== YKL065W-A (Uncharacterized protein YKL065W-A) in Saccharomyces cerevisiae [Q2V2P2] ==

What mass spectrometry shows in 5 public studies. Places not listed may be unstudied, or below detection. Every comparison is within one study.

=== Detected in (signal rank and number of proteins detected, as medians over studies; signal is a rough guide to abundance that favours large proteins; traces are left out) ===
colonies; #1300 of 2500 (1 study)

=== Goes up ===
2 h glycerol at 37°C vs glucose, wild type — Saccharomyces cerevisiae BY4741 cells — 1.9× (n=4)
oleate vs glucose as carbon source — whole cells of Saccharomyces cerevisiae strain BY4741 — 2× (n=4)

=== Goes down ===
psr1 psr2 double deletion vs wild type — Saccharomyces cerevisiae P1 strain colonies grown 4 days on GMA medium — 2.3× (n=3)
PMR1 deletion vs wild type — Saccharomyces cerevisiae cells grown on synthetic minimal glucose medium for 24 h — 2.5× (n=3)

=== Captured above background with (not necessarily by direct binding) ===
Psd1-His vs untagged wild type — Psd1-His containing complexes from mitochondria of Saccharomyces cerevisiae — 5× (n=4)